LAS2 Lung adenoma susceptibility protein 2, Homo sapiens

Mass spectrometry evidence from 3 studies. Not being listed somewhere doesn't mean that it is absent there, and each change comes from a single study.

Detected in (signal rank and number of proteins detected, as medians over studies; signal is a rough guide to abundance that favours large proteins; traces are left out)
• peripheral blood mononuclear cells; #4200 of 6300 (1 study)

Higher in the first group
• human IMR90 lung fibroblasts; 8 uM Bortezomib (4 h) vs untreated, senescent cells: quantified only in Senescent + Bortezomib (n=4)

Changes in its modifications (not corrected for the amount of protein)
• S161 phosphorylation (Q8IYD9): human BL-2 Burkitt lymphoma cells; 30 min anti-IgM stimulation vs unstimulated, both with DMSO solvent: 2.2× higher (n=2)